heatr1 (HEAT repeat-containing protein 1) in Danio rerio

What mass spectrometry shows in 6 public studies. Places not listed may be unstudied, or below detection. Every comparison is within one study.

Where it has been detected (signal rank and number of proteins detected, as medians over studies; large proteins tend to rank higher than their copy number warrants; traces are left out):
- PAC2 cells — no. 780 of 6400 (1 study)
- gastrointestinal tract — no. 440 of 1700 (1 study)
- embryo — no. 2300 of 7700 (1 study)
- larva — no. 2600 of 6000 (1 study)
- liver — no. 2500 of 5200 (1 study)
- larval trunk — no. 3200 of 5700 (1 study)

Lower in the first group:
- zebrafish PAC2 embryonic cell line cultured cells; day 28 (late stationary phase) vs day 4 (early exponential phase): 1.8× (n=3)
- zebrafish PAC2 embryonic cell line cultured cells; day 18 (early stationary phase) vs day 7 (mid-exponential phase): 1.8× (n=3)